# Sugars and organic acids in colonic contents of mice fed a control diet (HILIC LC-MS)

Colonic contents were sampled from adult C57BL/6 mice after three weeks on a standard diet, as the comparison group for mice given the prebiotic galactooligosaccharide. Hydrophilic interaction chromatography was used to capture small polar compounds, such as sugars and short organic acids, that reversed-phase methods retain poorly.

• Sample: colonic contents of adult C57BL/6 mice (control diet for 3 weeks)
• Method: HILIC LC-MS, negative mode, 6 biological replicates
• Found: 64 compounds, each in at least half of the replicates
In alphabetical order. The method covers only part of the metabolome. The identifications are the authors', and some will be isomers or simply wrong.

• 2,3-Dihydroxyisovaleric acid
• 2-Hydroxy-4-(methylthio)butanoic acid
• 2-Hydroxybutyric acid or 2-Hydroxyisobutyric acid
• 2-Hydroxyheptanoic acid (tentative)
• 2-Hydroxyisovaleric acid
• 2-Hydroxylignoceric acid (tentative)
• 2-Isopropylmalic acid
• 2-Oxoglutaric acid
• 3-Hydroxy-3-methylglutaric acid
• 3-Hydroxybutyric acid
• 3-Hydroxyisovaleric acid
• 3-Hydroxysebacic acid
• 3-Hydroxysuberic acid
• 3-Hydroxyvaleric acid
• 3-Methyl-2-oxobutanoic acid
• 6-Oxopiperidine-2-carboxylic acid
• Allantoin
• alpha-Ketoglutaramate (tentative)
• Arabinose
• Arabonic acid or Xylonic acid
• Dimethylmalonic acid
• Erythronic acid (tentative)
• Ethylmalonic acid
• Fructose
• Fucose
• Fumaric acid
• Galactitol
• Galactonic acid
• Glucose
• Glucuronic acid
• Glutaric acid
• Glyceric acid
• Glycerophosphoglycerol
• Homoserine
• Lactic acid
• Maltose
• Mannitol or Sorbitol
• Mannose
• Methylmalonic acid
• Methylsuccinic acid
• Mevalonic acid
• myo-Inositol
• N-Acetylalanine
• N-Acetylaspartic acid
• N-Carbamoylaspartic acid
• N-Formylanthranilic acid
• Orotic acid
• Orotidine
• Pantoic acid
• Pimelic acid
• Pyruvic acid
• Quinic acid
• Ribose
• Ribulonic acid or Xylulonic acid or Lyxonic acid (tentative)
• Ribulose or Xylulose
• Salicylic acid
• Sedoheptulose
• Suberic acid
• Succinic acid
• Succinimide
• Succinoyltaurine
• Sucrose
• Threonic acid
• Xylose

Simple and dietary sugars, including glucose, fructose, xylose, arabinose, maltose and sucrose, appear together with bacterial fermentation products such as lactic, succinic and pyruvic acid. Branched-chain hydroxy and keto acids (2-hydroxyisovaleric, 3-methyl-2-oxobutanoic acid) reflect amino acid metabolism by the host or the microbes.